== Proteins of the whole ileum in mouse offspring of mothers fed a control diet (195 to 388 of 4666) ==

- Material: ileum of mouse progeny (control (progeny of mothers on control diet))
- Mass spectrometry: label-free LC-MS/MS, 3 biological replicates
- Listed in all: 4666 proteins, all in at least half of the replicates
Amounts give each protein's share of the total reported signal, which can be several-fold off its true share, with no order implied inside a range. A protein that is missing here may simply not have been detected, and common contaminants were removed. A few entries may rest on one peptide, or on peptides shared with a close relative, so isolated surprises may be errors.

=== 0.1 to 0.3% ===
- Atp5po
- Cand1
- Canx
- Cat
- Ctnnd1
- Ddx39b
- Eef1g
- Etfa
- Pabpc1
- Pgm5
- Rps27a
- Tcp1
- Vim

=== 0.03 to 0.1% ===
- Acaa1a
- Acadl
- Acadm
- Acads
- Acadvl
- Acly
- Acox1
- Actn1
- Actr2
- Akr1c13
- Alad
- Aldh18a1
- Aldh1l1
- Aoc1
- Aoc3
- Ap2a2
- Arf5
- Arg2
- Arpc1b
- Arpc2
- Arpc4
- Atic
- Atp5f1c
- Atp5pb
- Calm2
- Capn1
- Cbr1
- Cct3
- Cct5
- Cct7
- Cdc42
- Ces1f
- Ces2c
- Chdh
- Copb1
- Copb2
- Copg1
- Coro1c
- Cotl1
- Cox4i1
- Cox6c
- Cth
- Ctnnb1
- Cyb5r3
- Cyc1
- Dars1
- Ddost
- Ddx3x
- Ddx5
- Defa1
- Dhx9
- Dld
- Dlst
- Dnpep
- Dpep1
- Ehhadh
- Eif3a
- Eif5a
- Eprs1
- Esd
- Etfb
- Fabp1
- Fabp2
- Fkbp4
- Gna11
- Gnai2
- Gnb1
- Gpd2
- Gsn
- Gstp1
- H1-4
- Hdlbp
- Hkdc1
- Hnrnpab
- Hnrnpf
- Hnrnpm
- Hsd17b10
- Hsd17b11
- Hspa4
- Hyou1
- Idh3a
- Igkc
- Immt
- Iqgap2
- Itgb1
- Jup
- Krt20
- Lmnb1
- Lrpprc
- Lrrc59
- Lyz1
- Maob
- Mapk3
- Msn
- Mtch2
- Mthfd1
- Myl6
- Myo1d
- Myo7b
- Nars1
- Ndufa9
- Ndufv1
- Npepps
- Oxct1
- P01878 (Ig alpha chain C region)
- Pa2g4
- Papss2
- Pcbp1
- Pdcd6ip
- Pfkp
- Phb1
- Phb2
- Plcb3
- Plec
- Pnp
- Ppa1
- Ppp1cb
- Prdx2
- Prdx5
- Prdx6
- Psma6
- Psmd2
- Psme1
- Psme2
- Ptbp1
- Pygb
- Rab11b
- Rab1a
- Rab8a
- Rac1
- Ran
- Rap1b
- Rars1
- Rbp2
- Rhoa
- Rpl10a
- Rpl12
- Rpl13
- Rpl15
- Rpl18
- Rpl23
- Rpl5
- Rpl7a
- Rpl8
- Rps11
- Rps13
- Rps16
- Rps18
- Rps25
- Rps6
- Rps8
- Rrbp1
- Scp2
- Sdhb
- Sec23a
- Sec31a
- Selenbp1
- Serpina3k
- Serpinb6
- Slc25a24
- Snd1
- Sord
- Sqor
- Stip1
- Sucla2
- Suclg1
- Sult1b1
- Tagln2
- Tpm2
- Tubb5
- Tufm
- Txndc5
- Txnrd1
- Ugp2
- Ugt1a1
- Vps35
- Xdh
- Ywhab
- Ywhah
- Ywhaq
- Zg16